Arabidopsis thaliana ATS1 – Glycerol-3-phosphate acyltransferase, chloroplastic

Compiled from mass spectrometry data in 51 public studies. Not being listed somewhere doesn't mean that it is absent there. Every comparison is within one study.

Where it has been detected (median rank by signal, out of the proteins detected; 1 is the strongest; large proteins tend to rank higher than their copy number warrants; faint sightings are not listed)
- mature pollen — #310 of 3700 (1 study)
- leaf — #750 of 2600 (13 studies, middle half 590 to 820)
- seedling — #940 of 3900 (20 studies, middle half 700 to 1100)
- shoot — #970 of 4100 (4 studies, 680 to 1600)
- rosette — #890 of 3100 (4 studies, 550 to 1400)
- whole plant — #1100 of 4600 (5 studies, 580 to 1800)
- seedling (Arabidopsis thaliana with Actinacidiphila cocklensis) — #910 of 2400 (1 study)
- seedling (Arabidopsis thaliana with Actinacidiphila bryophytorum) — #920 of 2400 (1 study)
- leaf epidermis (Arabidopsis thaliana with Fusarium graminearum) — #1500 of 3600 (1 study)
- leaf epidermis — #1600 of 3700 (1 study)
- cell suspension culture — #2000 of 4800 (1 study)
- cultured cells — #1900 of 3500 (1 study)

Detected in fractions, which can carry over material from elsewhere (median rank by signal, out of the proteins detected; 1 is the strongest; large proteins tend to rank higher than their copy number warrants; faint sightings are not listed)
- cell suspension culture, soluble fraction — #1100 of 6000 (1 study)

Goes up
- seeds of Arabidopsis thaliana Col-0; 48 h vs 26 h after imbibition: 4.4x (n=3)
- seeds of Arabidopsis thaliana accession Col-0; imbibed (48 h) vs after-ripened seeds, monosomal fraction: 5.3x (n=3)
- seeds of Arabidopsis thaliana accession Cvi-0; imbibed (48 h) vs after-ripened seeds, monosomal fraction: 2.2x (n=3)
- whole seedlings of Arabidopsis thaliana Col-0 grown 3 days in the dark; 24 h white light vs 0 h (etiolated): 2.2x (n=3)
- whole seedlings of Arabidopsis thaliana Col-0 grown 3 days in the dark; 48 h white light vs 0 h (etiolated): 2.6x (n=3)
- whole seedlings of Arabidopsis thaliana Col-0 grown 3 days in the dark; 72 h white light vs 0 h (etiolated): 2.7x (n=3)
- whole seedlings of Arabidopsis thaliana Col-0 grown 3 days in the dark; 96 h white light vs 0 h (etiolated): 2.8x (n=3)
- Arabidopsis thaliana cell suspension cultures; light-grown vs dark-grown: 1.6x (n=4)

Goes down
- rosette leaves of hydroponically grown Arabidopsis thaliana Col-0 plants; iron deficiency vs control: 2.4x (n=4)
- rosette leaves of hydroponically grown Arabidopsis thaliana Col-0 plants; simultaneous copper and iron deficiency vs control: 2.4x (n=4)
- 3-day-old Arabidopsis thaliana seedlings; bpg2 mutant with heterozygous uS10c deletion vs wild type: 1.9x (n=3)
- seedlings of Arabidopsis thaliana Col-0; 150 mM NaCl for 2 days vs untreated, in Col-0: 2.1x (n=3)
- 6-day-old Arabidopsis thaliana Col-0 seedlings; lincomycin vs untreated, in Col-0: 2.4x (n=3)
- 6-day-old Arabidopsis thaliana gun1-102 mutant seedlings; lincomycin vs untreated, in gun1-102 mutant: 2.4x (n=3)
- Arabidopsis thaliana Col-0 plants; nitrogen starvation vs control with nitrogen: 2.5x (n=4)
- Arabidopsis thaliana plants; carbon starvation vs control with carbon, in atg5 knockout: 2.1x (n=4)
- Arabidopsis thaliana plants; nitrogen starvation vs control with nitrogen, in atg5 knockout: 3.5x (n=4)
- Arabidopsis thaliana plants; carbon starvation vs control with carbon, in atg7 knockout: 1.7x (n=4); this study has 2 more such comparisons